**TG 60:13**

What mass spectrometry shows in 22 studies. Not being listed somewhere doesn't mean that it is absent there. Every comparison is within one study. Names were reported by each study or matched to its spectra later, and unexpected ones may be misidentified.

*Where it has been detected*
- blood plasma (Homo sapiens)	4 studies
- liver (Mus musculus)	4 studies
- kidney (Mus musculus)	2 studies
- retina (Mus musculus)	2 studies
- sciatic nerve (Mus musculus)	2 studies
- blood plasma (Mus musculus)	2 studies
- skeletal muscle (Mus musculus)	2 studies
- blood serum (Homo sapiens)	1 study
- BT-549 cells (Homo sapiens)	1 study
- hepatocytes (Homo sapiens)	1 study
- Hep3B cells (Homo sapiens)	1 study
- dorsal root ganglion (Mus musculus)	1 study
- epididymal adipose tissue (Mus musculus)	1 study
- cerebral cortex (Mus musculus)	1 study
- blood plasma (Rattus norvegicus)	1 study
- supraspinatus muscle (Rattus norvegicus)	1 study
- distal colon (Rattus norvegicus)	1 study
- colon (Rattus norvegicus)	1 study
- intestinal neoplasm (Rattus norvegicus)	1 study
- liver (Rattus norvegicus)	1 study

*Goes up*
- blood plasma of male C57BL/6 mice | high-fat diet vs control diet, at 16 weeks | 4x (n=10)
- blood plasma of male C57BL/6 mice | high-fat diet vs control diet, at 24 weeks | 3.6x (n=8)
- human BT-549 breast cancer cells | eleostearic acid (25 µM, 8 h) vs vehicle, both with non-targeting siRNA | 8.6x (n=3)
- human BT-549 breast cancer cells | eleostearic acid (25 µM, 8 h) vs vehicle, both with ACSL1 siRNA | 8.1x (n=3)
- colon of rats | fish oil vs no fish oil, both with AOM | 45x (n=3)
- distal colon of rats | fish oil vs no fish oil, without tumor | 85x (n=3)
- distal colon of rats | fish oil vs no fish oil, with tumor | 8x (n=3)
- human Hep3B cells expressing wild-type PNPLA3 | oleic acid (24 h) vs basal medium, in wild-type PNPLA3 cells | 5x (n=12)
- human Hep3B cells expressing PNPLA3(I148M) | oleic acid (24 h) vs basal medium, in PNPLA3(I148M) cells | 4.3x (n=12)
- sciatic nerve of mice | db/db diabetic vs db/m control | 2.4x (n=10)
- left supraspinatus muscle of rats | 60 days after rotator cuff tear vs before tear | 16x (n=5)

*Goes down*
- blood plasma of male C57BL/6 mice | diet reversal to 10% fat vs continued high-fat diet, at 24 weeks | 1.8x (n=8)
- blood plasma of male C57BL/6 mice | diet reversal to 10% fat vs continued high-fat diet, both with streptozotocin, at 24 weeks | 2.5x (n=9)
- liver of 70-day-old male Sprague Dawley rats | neonatal bisphenol A vs vehicle, measured at 70 days | 3.3x (n=5)